== CL 72:2 ==

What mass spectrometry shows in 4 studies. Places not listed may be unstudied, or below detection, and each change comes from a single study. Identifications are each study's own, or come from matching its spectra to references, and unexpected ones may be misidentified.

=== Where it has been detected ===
- GSC 8-11 cells (Homo sapiens) [1 study]
- sciatic nerve (Mus musculus) [1 study]
- kidney (Mus musculus) [1 study]
- cultured cells (Mycoplasma mycoides) [1 study]